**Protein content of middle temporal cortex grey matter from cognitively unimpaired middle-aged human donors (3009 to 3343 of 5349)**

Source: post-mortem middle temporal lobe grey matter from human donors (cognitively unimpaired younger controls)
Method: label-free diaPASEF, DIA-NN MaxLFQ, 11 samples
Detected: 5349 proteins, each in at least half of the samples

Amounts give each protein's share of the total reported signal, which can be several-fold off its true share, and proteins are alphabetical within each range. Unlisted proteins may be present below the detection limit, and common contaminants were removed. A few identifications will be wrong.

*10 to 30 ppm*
ABCA2, ATP-binding cassette sub-family A member 2
ABCF3, ATP-binding cassette sub-family F member 3
ACAP2, Isoform of Q15057, Arf-GAP with coiled-coil, ANK repeat and PH domain-containing protein
ACBD7, Acyl-CoA-binding domain-containing protein 7
ACSS3, Acyl-CoA synthetase short-chain family member 3, mitochondrial
ADSL, Adenylosuccinate lyase
AGPAT4, 1-acyl-sn-glycerol-3-phosphate acyltransferase delta
ALOX5AP, Arachidonate 5-lipoxygenase-activating protein
ALS2, Alsin
ANK1, Ankyrin-1
ANKRD13D, Ankyrin repeat domain-containing protein 13D
ANXA4, Annexin A4
APBA2, Amyloid-beta A4 precursor protein-binding family A member 2
ARFIP1, Arfaptin-1
ARHGAP39, Rho GTPase-activating protein 39
ARHGAP5, Rho GTPase-activating protein 5
ARMCX1, Armadillo repeat-containing X-linked protein 1
B2M, Beta-2-microglobulin
BAG3, BAG family molecular chaperone regulator 3
BBOX1, Gamma-butyrobetaine dioxygenase
BCAP29, B-cell receptor-associated protein 29
BID, BH3-interacting domain death agonist
BLTP3B, Bridge-like lipid transfer protein family member 3B
BTF3L4, Transcription factor BTF3 homolog 4
BUB3, Mitotic checkpoint protein BUB3
C1QA, Complement C1q subcomponent subunit A
C9orf72, Guanine nucleotide exchange factor C9orf72
CA11, Carbonic anhydrase-related protein 11
CALD1, Caldesmon
CALU, Calumenin
CAND2, Cullin-associated NEDD8-dissociated protein 2
CARM1, Histone-arginine methyltransferase CARM1
CBR3, Carbonyl reductase [NADPH] 3
CCDC136, Coiled-coil domain-containing protein 136
CCDC47, PAT complex subunit CCDC47
CCDC93, Coiled-coil domain-containing protein 93
CCZ1B, Vacuolar fusion protein CCZ1 homolog B
CDC42EP1, Cdc42 effector protein 1
CDH11, Cadherin-11
CDK5RAP3, CDK5 regulatory subunit-associated protein 3
CDKL5, Cyclin-dependent kinase-like 5
CEMIP2, Cell surface hyaluronidase CEMIP2
CERS1, Ceramide synthase 1
CHMP7, Charged multivesicular body protein 7
CIAO1, Probable cytosolic iron-sulfur protein assembly protein CIAO1
CIAO2B, Cytosolic iron-sulfur assembly component 2B
CLIP1, CAP-Gly domain-containing linker protein 1
CLPTM1, Putative lipid scramblase CLPTM1
CLUH, Isoform of O75153, Clustered mitochondria protein homolog
CNOT1, CCR4-NOT transcription complex subunit 1
CNTNAP5, Contactin-associated protein-like 5
COL6A2, Collagen alpha-2(VI) chain
COMMD4, COMM domain-containing protein 4
COMMD7, COMM domain-containing protein 7
COMMD9, COMM domain-containing protein 9
CORO2A, Coronin-2A
CPNE1, Copine-1
CPNE3, Copine-3
CPNE7, Copine-7
CSNK1G2, Casein kinase I isoform gamma-2
DAGLA, Diacylglycerol lipase-alpha
DCAF7, DDB1- and CUL4-associated factor 7
DCTN6, Dynactin subunit 6
DENND1A, DENN domain-containing protein 1A
DGKI, Diacylglycerol kinase iota
DGUOK, Deoxyguanosine kinase, mitochondrial
DHCR7, 7-dehydrocholesterol reductase
DHRS4, Dehydrogenase/reductase SDR family member 4
DIAPH1, Protein diaphanous homolog 1
DNAJB11, DnaJ homolog subfamily B member 11
DNAJC10, DnaJ homolog subfamily C member 10
DNAJC13, DnaJ homolog subfamily C member 13
DOCK1, Isoform of Q14185, Dedicator of cytokinesis 1
DOCK10, Dedicator of cytokinesis protein 10
DOCK5, Dedicator of cytokinesis protein 5
DPY19L1, Isoform of Q2PZI1, Dpy-19 like C-mannosyltransferase 1
DTYMK, Thymidylate kinase
ECHDC1, Ethylmalonyl-CoA decarboxylase
EDIL3, EGF-like repeat and discoidin I-like domain-containing protein 3
EFR3A, Protein EFR3 homolog A
EGFR, Epidermal growth factor receptor
EGLN1, Egl nine homolog 1
EHD4, EH domain-containing protein 4
ELFN2, Protein phosphatase 1 regulatory subunit 29
EMC7, Endoplasmic reticulum membrane protein complex subunit 7
ENTPD2, Ectonucleoside triphosphate diphosphohydrolase 2
EPHB6, Ephrin type-B receptor 6
EPHX2, Bifunctional epoxide hydrolase 2
EPS15, Epidermal growth factor receptor substrate 15
ERO1A, ERO1-like protein alpha
EXOC6, Exocyst complex component 6
FAAH, Fatty-acid amide hydrolase 1
FAM120B, Constitutive coactivator of peroxisome proliferator-activated receptor gamma
FAM171A2, Protein FAM171A2
FGF2, Fibroblast growth factor 2
FHIP2A, FHF complex subunit HOOK interacting protein 2A
FMR1, Fragile X messenger ribonucleoprotein 1
FNBP1, Formin-binding protein 1
FNTA, Protein farnesyltransferase/geranylgeranyltransferase type-1 subunit alpha
FOLH1, Glutamate carboxypeptidase 2
FRY, Protein furry homolog
FUBP1, Far upstream element-binding protein 1
FXN, Frataxin, mitochondrial
FXR2, Isoform of P51116, FMR1 autosomal homolog 2
GAB1, GRB2-associated-binding protein 1
GALE, UDP-glucose 4-epimerase
GATM, Glycine amidinotransferase, mitochondrial
GBA1, Lysosomal acid glucosylceramidase
GBE1, 1,4-alpha-glucan-branching enzyme
GLG1, Golgi apparatus protein 1
GMPPB, Mannose-1-phosphate guanylyltransferase catalytic subunit beta
HCK, Tyrosine-protein kinase HCK
HDAC2, Histone deacetylase 2
HDGFL2, Hepatoma-derived growth factor-related protein 2
HECTD3, E3 ubiquitin-protein ligase HECTD3
HECTD4, Isoform of Q9Y4D8, HECT domain E3 ubiquitin protein ligase 4
HID1, Protein HID1
HM13, Signal peptide peptidase
HNRNPUL1, Heterogeneous nuclear ribonucleoprotein U-like protein 1
HPF1, Histone PARylation factor 1
HS1BP3, HCLS1-binding protein 3
HSPBP1, Hsp70-binding protein 1
HTRA1, Serine protease HTRA1
ICA1L, Islet cell autoantigen 1-like protein
IFIT1, Antiviral innate immune response effector IFIT1
IFT27, Intraflagellar transport protein 27 homolog
IGHM, Immunoglobulin heavy constant mu
ILDR2, Immunoglobulin-like domain-containing receptor 2
ILVBL, 2-hydroxyacyl-CoA lyase 2
ITCH, E3 ubiquitin-protein ligase Itchy homolog
ITPA, Inosine triphosphate pyrophosphatase
KALRN, Isoform of O60229, non-specific serine/threonine protein kinase
KCNQ2, Potassium voltage-gated channel subfamily KQT member 2
KDSR, 3-ketodihydrosphingosine reductase
LACTB, Serine beta-lactamase-like protein LACTB, mitochondrial
LGI4, Leucine-rich repeat LGI family member 4
LHPP, Phospholysine phosphohistidine inorganic pyrophosphate phosphatase
LIMK1, LIM domain kinase 1
LIMS1, LIM and senescent cell antigen-like-containing domain protein 1
LIPE, Hormone-sensitive lipase
LMTK3, Serine/threonine-protein kinase LMTK3
LNPEP, Leucyl-cystinyl aminopeptidase
LRRTM4, Leucine-rich repeat transmembrane neuronal protein 4
LSM2, U6 snRNA-associated Sm-like protein LSm2
LSM3, U6 snRNA-associated Sm-like protein LSm3
LSM6, U6 snRNA-associated Sm-like protein LSm6
LUC7L2, Putative RNA-binding protein Luc7-like 2
MAEA, E3 ubiquitin-protein transferase MAEA
MAGOH, Protein mago nashi homolog
MAN2C1, Alpha-mannosidase 2C1
MARK4, MAP/microtubule affinity-regulating kinase 4
MDN1, Midasin
MEAK7, MTOR-associated protein MEAK7
MEST, Mesoderm-specific transcript homolog protein
MICU1, Calcium uptake protein 1, mitochondrial
MOB1B, MOB kinase activator 1B
MRPL19, Large ribosomal subunit protein bL19m
MRPL44, Large ribosomal subunit protein mL44
MRPL45, Large ribosomal subunit protein mL45
MRPL46, Large ribosomal subunit protein mL46
MRPS16, Small ribosomal subunit protein bS16m
MRPS25, Small ribosomal subunit protein mS25
MRPS31, Small ribosomal subunit protein mS31
MRPS35, Small ribosomal subunit protein mS35
MRPS9, Small ribosomal subunit protein uS9m
MRTO4, mRNA turnover protein 4 homolog
MSI2, RNA-binding protein Musashi homolog 2
MTFR1L, Mitochondrial fission regulator 1-like
MTMR12, Myotubularin-related protein 12
MTMR7, Phosphatidylinositol-3-phosphate phosphatase MTMR7
MVD, Diphosphomevalonate decarboxylase
MYO1B, Unconventional myosin-Ib
NARS2, Asparaginyl-tRNA synthetase
NAT14, Probable N-acetyltransferase 14
NBAS, NBAS subunit of NRZ tethering complex
NID2, Nidogen-2
NIF3L1, NIF3-like protein 1
NIPSNAP3B, Protein NipSnap homolog 3B
NMNAT3, Nicotinamide/nicotinic acid mononucleotide adenylyltransferase 3
NMRAL1, NmrA-like family domain-containing protein 1
NOP56, Nucleolar protein 56
NRBP2, Nuclear receptor-binding protein 2
NRP2, Neuropilin-2
NSDHL, Sterol-4-alpha-carboxylate 3-dehydrogenase, decarboxylating
NTMT1, N-terminal Xaa-Pro-Lys N-methyltransferase 1
NUBPL, Iron-sulfur cluster transfer protein NUBPL
NUDT11, Diphosphoinositol polyphosphate phosphohydrolase 3-beta
OAS3, 2'-5'-oligoadenylate synthase 3
OLFM3, Noelin-3
OSBPL6, Oxysterol-binding protein-related protein 6
OSBPL9, Oxysterol-binding protein-related protein 9
PABPN1, Polyadenylate-binding protein 2
PACS2, Phosphofurin acidic cluster sorting protein 2
PAM, Peptidyl-glycine alpha-amidating monooxygenase
PARS2, Probable proline--tRNA ligase, mitochondrial
PCBD1, Pterin-4-alpha-carbinolamine dehydratase
PCDH10, Protocadherin-10
PCDH19, Protocadherin-19
PDCD5, Programmed cell death protein 5
PDE4A, 3',5'-cyclic-AMP phosphodiesterase 4A
PDE4D, 3',5'-cyclic-AMP phosphodiesterase 4D
PEX19, Peroxisomal biogenesis factor 19
PFDN6, Prefoldin subunit 6
PGM3, Phosphoacetylglucosamine mutase
PIGS, GPI-anchor transamidase component PIGS
PIP4P2, Type 2 phosphatidylinositol 4,5-bisphosphate 4-phosphatase
PISD, Phosphatidylserine decarboxylase proenzyme, mitochondrial
PITPNM1, Membrane-associated phosphatidylinositol transfer protein 1
PLA2G6, 85/88 kDa calcium-independent phospholipase A2
PLCD3, 1-phosphatidylinositol 4,5-bisphosphate phosphodiesterase delta-3
PLEKHA5, Pleckstrin homology domain-containing family A member 5
PLXNA2, Plexin-A2
PLXNB2, Plexin-B2
PLXNC1, Plexin-C1
PNP, Purine nucleoside phosphorylase
POFUT1, GDP-fucose protein O-fucosyltransferase 1
PPFIA1, Isoform of Q13136, PTPRF interacting protein alpha 1
PPM1F, Protein phosphatase 1F
PPP2R2B, Serine/threonine-protein phosphatase 2A 55 kDa regulatory subunit B beta isoform
PPP6C, Serine/threonine-protein phosphatase 6 catalytic subunit
PRCP, Lysosomal Pro-X carboxypeptidase
PRKAG2, 5'-AMP-activated protein kinase subunit gamma-2
PRKN, E3 ubiquitin-protein ligase parkin
PRMT8, Protein arginine N-methyltransferase 8
PTBP1, Polypyrimidine tract-binding protein 1
PTEN, Phosphatidylinositol 3,4,5-trisphosphate 3-phosphatase and dual-specificity protein phosphatase PTEN
PTGR2, Prostaglandin reductase 2
PTPMT1, Phosphatidylglycerophosphatase and protein-tyrosine phosphatase 1
PTPRT, Receptor-type tyrosine-protein phosphatase T
PUF60, Poly(U)-binding-splicing factor PUF60
RABEP2, Rab GTPase-binding effector protein 2
RABL3, Rab-like protein 3
RALGAPA1, Isoform of Q6GYQ0, Ral GTPase activating protein catalytic subunit alpha 1
RBM39, RNA-binding protein 39
RBM8A, RNA-binding protein 8A
REEP1, Receptor expression-enhancing protein 1
RMDN1, Regulator of microtubule dynamics protein 1
RNF141, RING finger protein 141
RNMT, mRNA cap guanine-N(7) methyltransferase
RNPEP, Aminopeptidase B
RPL29, Large ribosomal subunit protein eL29
RPL32, Large ribosomal subunit protein eL32
RPL38, Large ribosomal subunit protein eL38
RPS6KA5, Ribosomal protein S6 kinase alpha-5
S100A13, Protein S100-A13
SARDH, Sarcosine dehydrogenase, mitochondrial
SCN8A, Sodium channel protein type 8 subunit alpha
SDSL, Serine dehydratase-like
SEC13, Protein SEC13 homolog
SEMA4D, Semaphorin-4D
SERPINB9, Serpin B9
SERPING1, Plasma protease C1 inhibitor
SESTD1, SEC14 domain and spectrin repeat-containing protein 1
SETD3, Actin-histidine N-methyltransferase
SF3A3, Splicing factor 3A subunit 3
SF3B2, Splicing factor 3B subunit 2
SHANK1, SH3 and multiple ankyrin repeat domains protein 1
SHFL, Shiftless antiviral inhibitor of ribosomal frameshifting protein
SIPA1L1, Signal-induced proliferation-associated 1-like protein 1
SLC20A2, Sodium-dependent phosphate transporter 2
SLC22A17, Solute carrier family 22 member 17
SLC25A19, Mitochondrial thiamine pyrophosphate carrier
SLC25A42, Mitochondrial coenzyme A transporter SLC25A42
SLC38A3, Sodium-coupled neutral amino acid transporter 3
SLITRK1, SLIT and NTRK-like protein 1
SNF8, Vacuolar-sorting protein SNF8
SNRPF, Small nuclear ribonucleoprotein F
SNW1, SNW domain-containing protein 1
SNX14, Sorting nexin-14
SOD1, Superoxide dismutase [Cu-Zn]
SPAG9, C-Jun-amino-terminal kinase-interacting protein 4
SPAST, Spastin
SPATA2, Spermatogenesis-associated protein 2
SPHK2, Sphingosine kinase 2
SPR, Sepiapterin reductase
SPRYD7, SPRY domain-containing protein 7
SQOR, Sulfide:quinone oxidoreductase, mitochondrial
SQSTM1, Sequestosome-1
SRRT, Serrate RNA effector molecule homolog
STAM2, Signal transducing adapter molecule 2
STAT3, Signal transducer and activator of transcription 3
STAU1, Double-stranded RNA-binding protein Staufen homolog 1
STRN4, Striatin-4
SULT1A1, Sulfotransferase 1A1
SUN2, SUN domain-containing protein 2
SUPV3L1, ATP-dependent RNA helicase SUPV3L1, mitochondrial
SURF1, Surfeit locus protein 1
SWAP70, Switch-associated protein 70
SYNM, Synemin
SYT3, Synaptotagmin-3
TAB1, TGF-beta-activated kinase 1 and MAP3K7-binding protein 1
TAGLN, Transgelin
TBCK, TBC domain-containing protein kinase-like protein
TDRKH, Tudor and KH domain-containing protein
TESC, Calcineurin B homologous protein 3
THRAP3, Thyroid hormone receptor-associated protein 3
TMED2, Transmembrane emp24 domain-containing protein 2
TMEM106B, Transmembrane protein 106B
TMEM132B, Transmembrane protein 132B
TMEM94, Transmembrane protein 94
TMLHE, Trimethyllysine dioxygenase, mitochondrial
TOP2B, DNA topoisomerase 2-beta
TOR1AIP1, Torsin-1A-interacting protein 1
TP53BP1, TP53-binding protein 1
TPD52L1, Isoform of Q16890, TPD52 like 1
TPPP3, Tubulin polymerization-promoting protein family member 3
TRAPPC10, Trafficking protein particle complex subunit 10
TRAPPC13, Trafficking protein particle complex subunit 13
TRIM36, E3 ubiquitin-protein ligase TRIM36
TRMT10C, tRNA methyltransferase 10 homolog C
TRNT1, CCA tRNA nucleotidyltransferase 1, mitochondrial
TSPAN15, Tetraspanin-15
TTC9B, Tetratricopeptide repeat protein 9B
UBE2K, Ubiquitin-conjugating enzyme E2 K
UBE3B, Ubiquitin-protein ligase E3B
UBE3C, Ubiquitin-protein ligase E3C
UBL3, Ubiquitin-like protein 3
UFC1, Ubiquitin-fold modifier-conjugating enzyme 1
UFM1, Ubiquitin-fold modifier 1
USP15, Ubiquitin carboxyl-terminal hydrolase 15
VAMP5, Vesicle-associated membrane protein 5
VPS13D, Intermembrane lipid transfer protein VPS13D
VPS26C, Vacuolar protein sorting-associated protein 26C
VPS35L, VPS35 endosomal protein-sorting factor-like
VPS39, Vam6/Vps39-like protein
VTI1A, Isoform of Q96AJ9, Vesicle transport through interaction with t-SNAREs 1A
VWF, von Willebrand factor
WASHC1, WASH complex subunit 1
WDFY3, WD repeat and FYVE domain-containing protein 3
WDR45, WD repeat domain phosphoinositide-interacting protein 4
WDR91, WD repeat-containing protein 91
YTHDF1, YTH domain-containing family protein 1
ZC2HC1A, Zinc finger C2HC domain-containing protein 1A
ZER1, Protein zer-1 homolog
ZYG11B, Protein zyg-11 homolog B